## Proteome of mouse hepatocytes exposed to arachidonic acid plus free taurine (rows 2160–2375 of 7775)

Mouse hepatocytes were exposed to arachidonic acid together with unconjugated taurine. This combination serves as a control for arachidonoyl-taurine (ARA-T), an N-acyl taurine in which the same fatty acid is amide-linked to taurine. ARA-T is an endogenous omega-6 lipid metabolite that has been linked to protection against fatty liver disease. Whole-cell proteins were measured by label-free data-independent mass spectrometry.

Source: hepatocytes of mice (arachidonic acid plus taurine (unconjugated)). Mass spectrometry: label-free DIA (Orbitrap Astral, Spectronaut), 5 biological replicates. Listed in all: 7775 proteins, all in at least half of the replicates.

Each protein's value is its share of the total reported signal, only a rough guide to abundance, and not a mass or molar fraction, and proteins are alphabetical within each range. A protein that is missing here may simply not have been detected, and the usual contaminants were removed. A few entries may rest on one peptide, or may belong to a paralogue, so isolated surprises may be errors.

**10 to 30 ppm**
symbol	protein name
Abca1	Phospholipid-transporting ATPase ABCA1
Abcd1	ATP-binding cassette sub-family D member 1
Abcf1	ATP-binding cassette sub-family F member 1
Abcf2	ATP-binding cassette sub-family F member 2
Abhd6	Monoacylglycerol lipase ABHD6
Acbd3	Golgi resident protein GCP60
Acot9	Acyl-coenzyme A thioesterase 9, mitochondrial
Acox3	Peroxisomal acyl-coenzyme A oxidase 3
Adi1	Acireductone dioxygenase
Ahsa1	Activator of 90 kDa heat shock protein ATPase homolog 1
Aimp1	Aminoacyl tRNA synthase complex-interacting multifunctional protein 1
Alg10b	Dol-P-Glc:Glc(2)Man(9)GlcNAc(2)-PP-Dol alpha-1,2-glucosyltransferase
Alg9	Alpha-1,2-mannosyltransferase ALG9
Ap1g1	AP-1 complex subunit gamma-1
Ap3b1	AP-3 complex subunit beta-1
Ap3d1	AP-3 complex subunit delta-1
Apex1	DNA repair nuclease/redox regulator APEX1
Apoh	Beta-2-glycoprotein 1
Apom	Apolipoprotein M
Arfgap2	ADP-ribosylation factor GTPase-activating protein 2
Atp6v0a1	V-type proton ATPase 116 kDa subunit a 1
Atp6v1f	V-type proton ATPase subunit F
Atpaf2	ATP synthase mitochondrial F1 complex assembly factor 2
Bak1	Bcl-2 homologous antagonist/killer
Bcl2l1	Bcl-2-like protein 1
Blmh	Bleomycin hydrolase
Bnip3l	BCL2/adenovirus E1B 19 kDa protein-interacting protein 3-like
Btf3l4	Transcription factor BTF3 homolog 4
Cand1	Cullin-associated NEDD8-dissociated protein 1
Carhsp1	Calcium-regulated heat stable protein 1
Cars2	Probable cysteine--tRNA ligase, mitochondrial
Cavin1	Caveolae-associated protein 1
Ccar2	Cell cycle and apoptosis regulator protein 2
Ccdc90b	Coiled-coil domain-containing protein 90B, mitochondrial
Cd38	ADP-ribosyl cyclase/cyclic ADP-ribose hydrolase 1
Cherp	Calcium homeostasis endoplasmic reticulum protein
Clic1	Chloride intracellular channel protein 1
Clic4	Chloride intracellular channel protein 4
Cmc1	COX assembly mitochondrial protein homolog
Cmc2	COX assembly mitochondrial protein 2 homolog
Coa6	Cytochrome c oxidase assembly factor 6 homolog
Col6a2	Collagen alpha-2(VI) chain
Col6a3	Collagen, type VI, alpha 3
Cops6	COP9 signalosome complex subunit 6
Coq4	Ubiquinone biosynthesis protein COQ4 homolog, mitochondrial
Coro1c	Coronin-1C
Cox17	Cytochrome c oxidase copper chaperone
Cox6a1	Cytochrome c oxidase subunit 6A1, mitochondrial
Cox7a2l	Cytochrome c oxidase subunit 7A2-like, mitochondrial
Cpne1	Copine-1
Cr1l	Complement component receptor 1-like protein
Csde1	Cold shock domain-containing protein E1
Ctsf	Cathepsin F
Cyp7b1	Cytochrome P450 7B1
Dars2	Aspartate--tRNA ligase, mitochondrial
Ddx20	Probable ATP-dependent RNA helicase DDX20
Ddx39a	ATP-dependent RNA helicase DDX39A
Ddx46	Probable ATP-dependent RNA helicase DDX46
Ddx6	Probable ATP-dependent RNA helicase DDX6
Dek	Protein DEK
Diablo	Diablo IAP-binding mitochondrial protein
Dmac2l	ATP synthase subunit s, mitochondrial
Dnm2	Dynamin-2
Dpm3	Dolichol-phosphate mannosyltransferase subunit 3
Dpy19l1	Protein C-mannosyl-transferase DPY19L1
Dtx3l	E3 ubiquitin-protein ligase DTX3L
Efl1	Elongation factor-like GTPase 1
Eif2a	Eukaryotic translation initiation factor 2A
Eif3j1	Eukaryotic translation initiation factor 3 subunit J-A
Eif4e	Eukaryotic translation initiation factor 4E
Eif5b	Eukaryotic translation initiation factor 5B
Emd	Emerin
Epb41l5	Band 4.1-like protein 5
Erlec1	Endoplasmic reticulum lectin 1
Erlin1	Erlin-1
Ermp1	Endoplasmic reticulum metallopeptidase 1
Ero1b	ERO1-like protein beta
Esyt2	Extended synaptotagmin-2
Etf1	Eukaryotic peptide chain release factor subunit 1
F11r	Junctional adhesion molecule A
Farp1	FERM, ARHGEF and pleckstrin domain-containing protein 1
Fat1	FAT atypical cadherin 1
Fermt2	Fermitin family homolog 2
Fhit	Bis(5'-adenosyl)-triphosphatase
Fkbp1a	Peptidyl-prolyl cis-trans isomerase FKBP1A
FRRS1	Ferric-chelate reductase 1
Ftsj3	pre-rRNA 2'-O-ribose RNA methyltransferase FTSJ3
G3bp2	Ras GTPase-activating protein-binding protein 2
Gabarapl1	Gamma-aminobutyric acid receptor-associated protein-like 1
Gars1	Glycine--tRNA ligase
Gbp5	Guanylate-binding protein 5
Gch1	GTP cyclohydrolase 1
Get3	ATPase GET3
Golim4	Golgi integral membrane protein 4
Gspt1	Eukaryotic peptide chain release factor GTP-binding subunit ERF3A
Hao2	2-Hydroxyacid oxidase 2
Hars2	Histidine--tRNA ligase, mitochondrial
Hcfc1	Host cell factor 1
Hnrnpdl	Heterogeneous nuclear ribonucleoprotein D-like
Hspa13	Heat shock 70 kDa protein 13
Ifi35	Interferon-induced 35 kDa protein homolog
Ifi47	GTP-binding protein
Ilf3	Interleukin enhancer-binding factor 3
Impdh2	Inosine-5'-monophosphate dehydrogenase 2
Itgav	Integrin alpha-V
Itpr1	Inositol 1,4,5-trisphosphate-gated calcium channel ITPR1
Itpr2	Inositol 1,4,5-trisphosphate-gated calcium channel ITPR2
Kdsr	3-ketodihydrosphingosine reductase
Kif13b	Kinesin family member 13B
Lamtor1	Ragulator complex protein LAMTOR1
Lars1	Leucine--tRNA ligase, cytoplasmic
Lgals3bp	Galectin-3-binding protein
Lnpk	Endoplasmic reticulum junction formation protein lunapark
Lpp	Lipoma-preferred partner homolog
Lsm2	U6 snRNA-associated Sm-like protein LSm2
Lsm6	U6 snRNA-associated Sm-like protein LSm6
Lsm8	U6 snRNA-associated Sm-like protein LSm8
Lyn	Tyrosine-protein kinase Lyn
Manba	Beta-mannosidase
Mbnl1	Muscleblind-like protein 1
Mgat1	Alpha-1,3-mannosyl-glycoprotein 2-beta-N-acetylglucosaminyltransferase
Mpv17l	Mpv17-like protein
Mrc1	Macrophage mannose receptor 1
Mrpl42	Large ribosomal subunit protein mL42
Mrpl48	Large ribosomal subunit protein mL48
Mrps14	Small ribosomal subunit protein uS14m
Mtrex	Exosome RNA helicase MTR4
Mycbp	c-Myc-binding protein
Myo1d	Unconventional myosin-Id
Nagk	N-acetyl-D-glucosamine kinase
Nat2	Arylamine N-acetyltransferase 2
Ndufaf7	Protein arginine methyltransferase NDUFAF7, mitochondrial
Nop10	H/ACA ribonucleoprotein complex subunit 3
Nploc4	Nuclear protein localization protein 4 homolog
Nsfl1c	NSFL1 cofactor p47
Nt5e	5'-nucleotidase
Nup155	Nuclear pore complex protein Nup155
Nup50	Nuclear pore complex protein Nup50
Ociad2	OCIA domain-containing protein 2
P2rx4	P2X purinoceptor 4
Paxbp1	PAX3- and PAX7-binding protein 1
Pcna	Proliferating cell nuclear antigen
Pctp	Phosphatidylcholine transfer protein
Pdk3	[Pyruvate dehydrogenase (acetyl-transferring)] kinase isozyme 3, mitochondrial
Pgap1	GPI inositol-deacylase
Pias1	E3 SUMO-protein ligase PIAS1
Pigs	GPI-anchor transamidase component PIGS
Pmvk	Phosphomevalonate kinase
Ppp1cb	Serine/threonine-protein phosphatase PP1-beta catalytic subunit
Prep	Prolyl endopeptidase
Ptcd2	Pentatricopeptide repeat-containing protein 2, mitochondrial
Pvr	Poliovirus receptor
Qki	KH domain-containing RNA-binding protein QKI
Rbpms2	RNA-binding protein with multiple splicing 2
Rdh13	Retinol dehydrogenase 13
Rhog	Rho-related GTP-binding protein RhoG
Rrs1	Ribosome biogenesis regulatory protein homolog
Samhd1	Deoxynucleoside triphosphate triphosphohydrolase SAMHD1
Sars2	Serine--tRNA ligase, mitochondrial
Scrn3	Secernin-3
Sdc1	Syndecan-1
Sec16a	Protein transport protein Sec16A
Selenof	Selenoprotein F
Set	Protein SET
Sf3b4	Splicing factor 3B subunit 4
Sf3b5	Splicing factor 3B subunit 5
Skp1	S-phase kinase-associated protein 1
Slain2	SLAIN motif-containing protein 2
Slc25a32	Solute carrier family 25 member 32
Slc25a51	Mitochondrial nicotinamide adenine dinucleotide transporter SLC25A51
Slc27a4	Long-chain fatty acid transport protein 4
Slc2a9	Solute carrier family 2, facilitated glucose transporter member 9
Slc30a7	Zinc transporter 7
Slco2a1	Solute carrier organic anion transporter family member 2A1
Smc1a	Structural maintenance of chromosomes protein 1A
Smpd2	Sphingomyelin phosphodiesterase 2
Snrpb2	U2 small nuclear ribonucleoprotein B''
Snx27	Sorting nexin-27
Snx5	Sorting nexin-5
Srd5a1	3-oxo-5-alpha-steroid 4-dehydrogenase 1
Sri	Sorcin
Srm	Spermidine synthase
Srxn1	Sulfiredoxin-1
Ssrp1	FACT complex subunit SSRP1
Stat1	Signal transducer and activator of transcription 1
Stx12	Syntaxin-12
Sumo1	Small ubiquitin-related modifier 1
Svil	Supervillin
Tap1	Antigen peptide transporter 1
Tcerg1	Transcription elongation regulator 1
Tefm	Transcription elongation factor, mitochondrial
Tex264	Testis-expressed protein 264 homolog
Thoc5	THO complex subunit 5 homolog
Thrsp	Thyroid hormone-inducible hepatic protein
Timm22	Mitochondrial import inner membrane translocase subunit Tim22
Timm29	Mitochondrial import inner membrane translocase subunit Tim29
Tlcd2	TLC domain-containing protein 2
Tln2	Talin-2
Tmem120a	Transmembrane protein 120A
Tmem70	Transmembrane protein 70, mitochondrial
Tns1	Tensin-1
Tomm6	Mitochondrial import receptor subunit TOM6 homolog
Tpp2	Tripeptidyl-peptidase 2
Trappc3	Trafficking protein particle complex subunit 3
Ube2j1	Ubiquitin-conjugating enzyme E2 J1
Upf1	Regulator of nonsense transcripts 1
Urod	Uroporphyrinogen decarboxylase
Usp10	Ubiquitin carboxyl-terminal hydrolase 10
Usp5	Ubiquitin carboxyl-terminal hydrolase 5
Vps13a	Intermembrane lipid transfer protein VPS13A
Vps13c	Intermembrane lipid transfer protein VPS13C
Vps26c	Vacuolar protein sorting-associated protein 26C
Xdh	Xanthine dehydrogenase/oxidase
Yif1b	Protein YIF1B
Yipf4	Protein YIPF4
Ywhaq	14-3-3 protein theta